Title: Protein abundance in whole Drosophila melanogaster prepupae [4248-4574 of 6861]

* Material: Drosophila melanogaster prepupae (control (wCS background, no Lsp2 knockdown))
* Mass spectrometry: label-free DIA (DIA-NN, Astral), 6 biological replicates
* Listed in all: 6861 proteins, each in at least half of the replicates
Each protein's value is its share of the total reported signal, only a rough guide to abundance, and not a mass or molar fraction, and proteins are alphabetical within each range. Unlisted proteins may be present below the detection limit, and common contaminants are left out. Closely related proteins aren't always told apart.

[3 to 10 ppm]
gene	protein id	name
0670/06	Q9VUB9	LD24362p
11723	Q9VQ77	LD29420p
6959	Q9VGH2	Uncharacterized protein, isoform A
aay	Q9VSY6	Phosphoserine phosphatase
Adk3	Q7JWW6	Adenosine kinase
AlaRS-m	Q9VRJ1	Alanine--tRNA ligase, mitochondrial
Alg1	Q9VEE9	ALG1, chitobiosyldiphosphodolichol beta-mannosyltransferase
Alk	Q7KJ08	Anaplastic lymphoma kinase, isoform A
Ance-5	Q9W0Z1	Angiotensin-converting enzyme
anon-AE003828.1	A1Z8C9	5-hydroxyisourate hydrolase
anon-WO0118547.376	Q9VC60	BUD13 homolog
anox	Q9VRG6	Acyl-CoA-binding domain-containing protein 6
aPKC	A1Z9X0	Atypical protein kinase C
Art8	Q8SX32	Arginine methyltransferase 8
Asap	A1Z7A6	ArfGAP with SH3 domain, ANK repeat and PH domain-containing protein
Ass	O97069	Argininosuccinate synthase
Atet	Q9VQY4	ABC transporter expressed in trachea, isoform A
atms	Q9VN55	RNA polymerase II-associated factor 1 homolog
aurB	Q9VKN7	Aurora kinase B
BcDNA.LD23634	Q9V3Y5	BcDNA.LD23634
BcDNA:LD06317	Q9W0P4	GEO05053p1
BcDNA:RE12890	Q8MZ22	RE12890p
BcDNA:RE21592	A0A0B4KI23	Uncharacterized protein
BcDNA:RE41194	Q9VWT7	GEO07745p1
bdwf	Q9VEP0	Regulatory protein zeste
betaggt-I	Q24173	Geranylgeranyl transferase type-1 subunit beta
BP1011	Q2PDQ6	Seminal fluid protein
Bulli	Q9VRX1	Regulator of MON1-CCZ1 complex
cactin	Q9VR99	Splicing factor Cactin
Cadps	Q9NHE5	Calcium-dependent secretion activator
Catsup	Q9V3A4	Protein catecholamines up
Cbl	Q9VSK2	E3 ubiquitin-protein ligase CBL
Ccp84Ae	O97062	Ccp84Ae
Cen	Q9VIK6	Centrocortin, isoform A
cg	A1Z9M4	Combgap, isoform C
CG-6428	Q9W4N6	asparaginase
CG12259	Q9VAY7	Protein FAM50 homolog
CG12815	A0A0B4KFK4	Uncharacterized protein, isoform E
CG13514	Q9W222	GEO10449p1
CG13657	Q9VBT4	IP12282p
CG13768	A8DYW2	Uncharacterized protein, isoform B
CG1672	Q7JX94	phospholipase A2
CG17486	Q5LJP9	Asparagine synthetase domain-containing protein CG17486
CG17636-RA	D5A7L0	MIP19773p
Cg17746	Q9VZS1	protein-serine/threonine phosphatase
CG1785	Q9W3C2	Ribosome biogenesis protein NOP53
CG33295	Q9VME1	FI01864p
CG40289	A0A0B4KEC2	Uncharacterized protein, isoform C
CG4751	Q9VKJ1	MPN domain-containing protein CG4751
CG4831	Q8IPA8	Uncharacterized protein, isoform E
CG5065	A1ZAI5	Putative fatty acyl-CoA reductase CG5065
CG5100	Q9VPD7	LD41948p
CG5543	Q9W1J3	Gastrulation defective protein 1 homolog
CG6136	Q9VF71	Copper homeostasis protein cutC homolog
CG9890	Q9W1V7	Zinc finger protein 277
cmtr2	Q9UAS6	Cap-specific mRNA (nucleoside-2'-O-)-methyltransferase 2
cnk	Q7KNQ9	Connector enhancer of KSR protein CNK
Cog6	Q9V564	Conserved oligomeric Golgi complex subunit 6
cold	Q9VPR7	UPAR/Ly6 domain-containing protein cold
Coq9	Q8MKN0	Ubiquinone biosynthesis protein COQ9, mitochondrial
Cpr50Ca	Q7JZ94	Cuticular protein 50Ca
Cpsf100	Q9V3D6	Probable cleavage and polyadenylation specificity factor subunit 2
CRIF	Q9VP13	Large ribosomal subunit protein mL64
CT41336	Q9VHV2	Uncharacterized protein, isoform C
ctrip	A0A0B4JDA1	E3 ubiquitin-protein ligase
Ctu1	Q7JWW5	Cytoplasmic tRNA 2-thiolation protein 1
Cyp12b2	Q9V8M2	Probable cytochrome P450 12b2, mitochondrial
Cyp6a9	Q27594	Cytochrome P450 6a9
Cyp6d2	Q9W223	Probable cytochrome P450 6d2
Cyt-c-d	P04657	Cytochrome c-1
Dab	E1JI13	Disabled, isoform F
DEF8	Q9VTT9	Differentially expressed in FDCP 8 homolog
Dmel\CG10660	M9PI40	Uncharacterized protein, isoform B
Dmel\CG10809	Q9VT59	Ankyrin repeat domain-containing protein 54
Dmel\CG10874	M9PB06	Uncharacterized protein, isoform D
Dmel\CG10984	Q8IQI3	Uncharacterized protein, isoform B
Dmel\CG11349	Q9VZB5	MIP31077p
Dmel\CG11444	Q9W4J4	GM14292p
Dmel\CG11679	Q9VXQ8	GM02445p
Dmel\CG11883	A8DY95	Uncharacterized protein, isoform C
Dmel\CG11891	A0A1Z1CH25	AT27361p
Dmel\CG1265	Q9VZF3	Solute carrier family 66 member 3
Dmel\CG13117	Q9VL93	GEO07195p1
Dmel\CG13252	Q9VPC4	VWFC domain-containing protein
Dmel\CG13369	O77425	Ribokinase
Dmel\CG14314	Q9VEB7	AT04491p
Dmel\CG14439	Q9W3W7	LP14756p
Dmel\CG14696	Q9VGU7	Arrestin C-terminal-like domain-containing protein
Dmel\CG15111	A1ZBH2	Uncharacterized protein, isoform A
Dmel\CG1628	Q7KVQ8	Uncharacterized protein, isoform B
Dmel\CG1677	Q9W3R9	FI03239p
Dmel\CG17698	Q5LJP6	calcium/calmodulin-dependent protein kinase
Dmel\CG18304	M9PCS5	Uncharacterized protein, isoform C
Dmel\CG2059	Q9W3R8	sn-1-specific diacylglycerol lipase ABHD11
Dmel\CG2962	Q9W2X5	DUF4766 domain-containing protein
Dmel\CG3038	Q8IRZ0	Hexosyltransferase
Dmel\CG31251	Q8IN95	Nuclear migration protein nudC
Dmel\CG32195	Q8IQS5	Uncharacterized protein, isoform A
Dmel\CG32638	Q8IR72	FI19011p1
Dmel\CG3335	Q9VT19	RRM domain-containing protein
Dmel\CG3706	Q9V3E0	EG:BACR7A4.20 protein
Dmel\CG3719	O76877	EG:132E8.3 protein
Dmel\CG42496	E1JGR4	LD37882p1
Dmel\CG4301	M9NEK4	Phospholipid-transporting ATPase
Dmel\CG4678	A0A023GPN7	Uncharacterized protein, isoform L
Dmel\CG4853	A1ZAU6	FI05912p
Dmel\CG4884	Q9VAX9	MIP05919p
Dmel\CG4957	Q9VL11	Transcriptional regulatory protein
Dmel\CG5196	Q9VG80	Palmitoyltransferase
Dmel\CG5246	Q9VEM6	Peptidase S1 domain-containing protein
Dmel\CG5541	Q9VXZ2	RE23381p
Dmel\CG5555	A0A0B4KHR2	BRCA1-associated protein
Dmel\CG6012	Q9VJG8	MIP25013p
Dmel\CG6454	Q8IMW9	Uncharacterized protein, isoform C
Dmel\CG6686	Q95TU2	LD23187p
Dmel\CG6700	Q9VKP5	Uncharacterized protein, isoform A
Dmel\CG6985	Q9VCU8	LD15939p
Dmel\CG7084	Q9VD40	RH23644p
Dmel\CG7110	Q9VJY3	Uncharacterized protein, isoform B
Dmel\CG7231	Q8MQP2	MIP16184p
Dmel\CG7408	Q9VVM1	Uncharacterized protein, isoform B
Dmel\CG7810	Q9VLP6	LD46912p
Dmel\CG8032	Q9VHN8	LD37279p
Dmel\CG8173	Q9VX24	RE25723p
Dmel\CG8237	Q7JXC6	LD27256p
Dmel\CG8298	Q7JY99	glycerol kinase
Dmel\CG8785	Q7K2W3	GH04538p
Dmel\CG8892	Q7K4I5	UBX domain-containing protein 7
Dmel\CG9451	Q9VW00	GH28721p
Dmel\CG9839	Q9VHL1	LD40589p
Dmel\CG9915	A8JV07	Uncharacterized protein, isoform B
Dmtn	Q9VI21	Dementin, isoform G
dnt	Q9V422	Tyrosine-protein kinase Dnt
Dnz1	Q9VKN8	Palmitoyltransferase
drn	Q9VHF4	Doctor no, isoform B
Dronc	Q9XYF4	Caspase Dronc
drpr	Q9W0A0	Protein draper
Dtwd2	Q9VI85	tRNA-uridine aminocarboxypropyltransferase 2
e(r)	Q24337	Protein enhancer of rudimentary
EG:152A3.3	O46052	EG:152A3.3 protein
Ehbp1	A4UZL3	Eps15 homology domain containing protein-binding protein 1, isoform F
eIF2D	Q9NG60	Eukaryotic translation initiation factor 2D
eIF4EHP	A0A0B4JDB9	Eukaryotic translation initiation factor 4E homologous protein, isoform D
Eip75B	P13055	Ecdysone-induced protein 75B, isoform B
EP(2)2054	A1Z9K0	Uncharacterized protein, isoform B
Evi5	Q9VYY9	Ecotropic viral integration site 5 ortholog
fab1	O96838	Putative 1-phosphatidylinositol 3-phosphate 5-kinase
Fgop2	Q9VM65	FGFR1 oncogene partner 2 homolog
FoxK	M9PC64	Forkhead box K, isoform P
fred	A0A023GPK8	Friend of echinoid, isoform H
fus	Q9BJZ5	RNA-binding protein fusilli
gce	Q9VXW7	Germ cell-expressed bHLH-PAS, isoform C
Gdap2	Q7JUR6	Protein GDAP2 homolog
GILT2	Q9VCK1	GILT-like protein 2
glu	Q9V3A7	Structural maintenance of chromosomes protein
GNBP1	Q9NHB0	Gram-negative bacteria-binding protein 1
Gns	Q5BIL9	SD21168p
Golgin84	Q8SZ63	Golgin-84
Gorab	Q8IQQ4	RAB6-interacting golgin
GPHR	Q3ZAN1	Golgi pH regulator
Graf	X2JDY8	Rho GTPase-activating protein Graf
GramD1B	R9PY62	GRAM domain containing 1B, isoform E
GXIVsPLA2	Q9VUV6	GXIVsPLA2, isoform A
gzl	Q9VI20	E3 ubiquitin-protein ligase Godzilla
HDAC4	M9PHQ2	Histone deacetylase
Heatr5	A0A0B4KGF6	HEAT repeat-containing protein 5A
Hmt4-20	Q9W5E0	Histone-lysine N-methyltransferase Suv4-20
hoe2	Q9VR48	Hoepel2
HPS4	A1ZAX8	Hermansky-Pudlak syndrome 4, isoform A
HtrA2	Q9VFJ3	Serine protease HTRA2, mitochondrial
Hydr1	A1Z7Q7	Alpha/beta hydrolase 1, isoform A
ihog	Q9VM64	Interference hedgehog
ImpE3	Q9VHW8	Ecdysone-inducible gene E3
IntS9	Q95TS5	Integrator complex subunit 9
Ip259	O76994	Ribosome biogenesis protein NSA2 homolog
Iqsec	Q9VP80	FI21420p1
ItgaPS4	Q9V7A4	Integrin alpha-PS4
Jhbp3	Q9VN71	Juvenile hormone binding protein 3, isoform A
JhI-21	Q9VKC2	Amino acid transporter protein JHI-21
Jon25Bii	Q9VMX8	Jonah 25Bii, isoform A
kek1	Q9VK54	Kekkon 1, isoform B
kuz	A8DZ02	ADAM10 endopeptidase
l(2)05714	Q8IPL4	Lethal (2) 05714, isoform B
l(2)k04810	Q7JYZ0	lysozyme
l(3)76BDm	Q9VW22	FI18195p1
l(3)neo43	Q9VF98	Cytochrome c oxidase assembly protein COX16 homolog, mitochondrial
lace	Q9V3F2	serine C-palmitoyltransferase
Lapsyn	Q9W2J7	GH22922p
LpR1	A8JRD0	Lipophorin receptor 1, isoform P
Lst8	Q9W328	Protein LST8 homolog
MagR	Q8T3X9	Iron-sulfur cluster assembly 1 homolog, mitochondrial
Mal-B2	A0A4P1SA55	alpha-glucosidase
Max	P91664	Protein max
MBD-like	A0A0B4KGZ0	Methyl-CpG binding domain protein-like, isoform C
MED14	Q9W0P8	Mediator of RNA polymerase II transcription subunit 14
MED30	Q9W0P3	Mediator of RNA polymerase II transcription subunit 30
Meltrin	Q6QU65	ADAM metalloprotease
MEP-1	Q0E8J0	MEP-1, isoform A
Mesh1	Q9VAM9	Guanosine-3',5'-bis(diphosphate) 3'-pyrophosphohydrolase MESH1
MESK4	Q9GU54	LD15753p
MESR3	M9PDC4	Misexpression suppressor of ras 3, isoform B
mfrn	Q9VAY3	Mitoferrin
MICU3	A0A0B4KGC9	Mitochondrial calcium uptake 3, isoform F
miple2	M9PDI0	Midkine and pleiotrophin 2, isoform D
mnd	Q9Y1A7	LD25378p
MnM	Q9VZT8	Myomesin and myosin binding protein
Mocs2A	P0C919	Molybdopterin synthase sulfur carrier subunit
mRpL18	Q7JVK1	Large ribosomal subunit protein uL18m
mRpL23	Q9W021	Large ribosomal subunit protein uL23m
mRpL52	Q7JWG9	Large ribosomal subunit protein mL52
mRpL55	Q9VE04	Large ribosomal subunit protein mL55
mRpS21	Q8I0J3	Mitochondrial ribosomal protein S21, isoform A
mRpS25	Q9VY28	Small ribosomal subunit protein mS25
Mrtf	B7Z043	Myocardin-related transcription factor, isoform H
mTTF	Q9V3F3	Transcription termination factor, mitochondrial
Mvl	P49283	Protein Malvolio
MYPT-75D	M9PFV2	Myosin phosphatase targeting subunit 75D, isoform B
Mys45A	Q7KKH3	Protein SDA1 homolog
nAChRbeta3	Q9VPQ8	Nicotinic acetylcholine receptor beta 3 (Dbeta3) subunit
NdufV3	Q9VZ01	NADH:ubiquinone oxidoreductase subunit V3
Neb-cGP	Q9W2U8	ATP synthase membrane subunit K, mitochondrial
Nep7	Q9VAY0	Neprilysin 7
Nepl20	Q9VAS0	Neprilysin-like 20
NKCC	Q9VNC7	GH09711p
Nmd3	O46050	60S ribosomal export protein NMD3
NM_140022.1	Q9VSS9	Ubiquitin-protein ligase E3B
Noc1	Q9VTE6	Nucleolar complex protein 1
Nop17l	Q0E9G3	Protein kintoun
norpA	P13217	1-phosphatidylinositol 4,5-bisphosphate phosphodiesterase
Ns4	Q9VIJ9	Guanine nucleotide-binding protein-like 1
nwk	X2JAU8	Protein nervous wreck
Oatp33Ea	Q9VK84	Solute carrier organic anion transporter family member
Obp56e	A0A0B4LFW3	Odorant-binding protein 56e, isoform B
Octbeta2R	E1JIJ4	Octopamine beta2 receptor, isoform F
Odc1	P40807	Ornithine decarboxylase 1
Or43b	P81918	Odorant receptor 43b
osy	Q86P18	Oskyddad, isoform A
oys	Q6NN55	Lysophospholipid acyltransferase 6
pcm	E1JJR3	5'-3' exoribonuclease 1
Pde11	Q9VJ79	Dual 3',5'-cyclic-AMP and -GMP phosphodiesterase 11
pds5	A1Z8S6	Precocious dissociation of sisters 5, isoform A
PDZ-GEF	Q9VMF3	Dizzy isoform AII
pelo	P48612	Protein pelota
Pex6	Q9V5R2	Peroxin 6, isoform D
Pglym87	Q9VGB6	Phosphoglycerate mutase
PGRP-LB	Q8INK6	Peptidoglycan-recognition protein LB
PGRP-SA	Q9VYX7	Peptidoglycan-recognition protein SA
PGS1	Q8SYL0	CDP-diacylglycerol--glycerol-3-phosphate 3-phosphatidyltransferase
PH4alphaEFB	Q9VA69	procollagen-proline 4-dioxygenase
PIG-G	A1Z705	GPI ethanolamine phosphate transferase 2
PIG-K	Q8T4E1	Putative GPI-anchor transamidase
Pkc98E	P13678	Protein kinase C
Pkg21D	Q03042	cGMP-dependent protein kinase, isozyme 1
Polr3F	Q9VD25	DNA-directed RNA polymerase III subunit RPC6
polybromo	Q9VC36	Polybromo
pot	Q9VYS2	GH09980p
Ppt2	Q9VKH6	Lysosomal thioesterase PPT2 homolog
PpV	Q27884	Serine/threonine-protein phosphatase 6 catalytic subunit
Prp40	Q9VQK5	LD24714p
Psn	O02194	Presenilin homolog
px	Q9W244	Plexus, isoform A
Qsox2	Q9VD61	Sulfhydryl oxidase
qtc	Q9VMU5	Protein quick-to-court
Rab21	Q7PLE9	Ras-related protein Rab-21
RabGGTb	Q9XZ68	Geranylgeranyl transferase type-2 subunit beta
RagA-B	Q9VHJ4	GH04846p
Rai1	Q9VXA8	Decapping and exoribonuclease protein Rai1
raskol	M9MSE8	Raskol, isoform A
rdgB	M9PJM8	Retinal degeneration B, isoform I
rdo	Q9VJA9	GH07373p
REPTOR	Q9VC61	Protein CREBRF homolog
RfC4	P53034	Replication factor C subunit 2
RhoGAP93B	Q9VDE9	Rho GTPase-activating protein 39
Rrp42	Q29QQ9	Ribosomal RNA-processing protein 42
Rrp45	Q8T4A9	Exosome complex component RRP45
Rrp6	Q9VFF3	Exosome complex component 10 homolog
rswl	Q7JUX9	Mitochondrial ribonuclease P protein 1 homolog
scaf6	Q59E33	LD21442p
Scox	Q9VMX4	AT19154p
Secp43	Q8SXG7	tRNA selenocysteine-associated protein 1
Sema1b	Q7KK54	MIP07328p
SerRS-m	Q9VF85	serine--tRNA ligase
Sesn	Q9W1K5	Sestrin homolog
Sf3b6	Q9VRV7	Splicing factor 3B subunit 6
SIDL	Q9VFB7	Trafficking protein particle complex subunit 10
Sirt4	Q8IRR5	NAD-dependent protein deacylase Sirt4
Sk1	Q9VYY8	sphingosine kinase
SLIRP2	Q9VHP3	GEO11133p1
SMC3	Q9VXE9	Structural maintenance of chromosomes protein
snama	Q9XZ21	Something that sticks like glue, isoform A
Snp	Q95RQ4	3'-5' exonuclease Snipper
Snr1	Q24090	GH08712p
snu	A0A0B4JD13	Snustorr, isoform D
Spc25	Q9V3V7	Kinetochore protein Spc25
spel1	P43248	DNA mismatch repair protein spellchecker 1
Spn31A	Q9VL44	MIP05602p
Spn42De	Q8SZF4	Serpin 42De, isoform B
spok	A8Y592	Spookier
Sry-delta	P07664	Serendipity locus protein delta
ssp3	Q9VJ35	LD01527p
ssx	O76876	EG:132E8.1 protein
St3	A0A0B4KF40	Sulfotransferase 3, isoform C
Su(dx)	Q9Y0H4	E3 ubiquitin-protein ligase Su(dx)
Syx17	M9PEM1	Syntaxin 17, isoform B
Taf3	Q9V4D4	TBP-associated factor 3
Tango10	Q7K187	HL07962p
Tbcc	Q95TP0	LD34582p
Tbcd	Q9VQ78	Tubulin-specific chaperone D
Tcs3	Q9VV41	Probable tRNA N6-adenosine threonylcarbamoyltransferase
thoc5	Q9W1F4	THO complex subunit 5
Tnpo-SR	Q9VQG0	Transportin-3
Toll-7	Q7KIN0	Toll-like receptor 7
trx	P20659	Histone-lysine N-methyltransferase trithorax
Tsc1	Q9VCC9	LD23779p
Ube4A	Q9U4F8	Ubiquitin conjugation factor E4 A
ubl	Q9V998	Ubiquitin-like protein 5
unc80	Q9VB11	Protein unc-80 homolog
Uros1	Q9W3B3	uroporphyrinogen-III synthase
Vha100-4	Q9VE77	V-type proton ATPase subunit a
wake	X4YX01	Wide awake
Wdr33	Q9VNG2	LD24014p
wrapper	Q9W260	GH03113p
Xpc	Q24595	DNA repair protein complementing XP-C cells homolog
yellow-f2	Q9VG08	L-dopachrome tautomerase yellow-f2
zf30C	Q9VL91	LD23102p
ZnT49B	A1Z935	Proton-coupled zinc antiporter SLC30A9, mitochondrial
Zyx	Q8T0F5	LD06023 isoform